**ZYX Zyxin in Equus caballus**

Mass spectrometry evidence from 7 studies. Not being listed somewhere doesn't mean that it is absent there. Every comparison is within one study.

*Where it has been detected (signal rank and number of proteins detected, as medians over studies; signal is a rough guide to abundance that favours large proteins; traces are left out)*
* myofibroblasts	#320 of 3200 (1 study)
* common digital extensor tendon	#440 of 3800 (1 study)
* deep digital flexor tendon	#450 of 3900 (1 study)
* superficial digital flexor tendon	#570 of 4600 (1 study)
* left atrium	#620 of 3100 (3 studies, 310 to 1300)
* synovial fluid	#360 of 670 (1 study)
* right atrium	#960 of 3900 (2 studies, 670 to 1200)
* left ventricle	#1200 of 3600 (2 studies, 850 to 1500)
* right ventricle	#1300 of 4600 (1 study)
* endometrium	#970 of 2000 (1 study)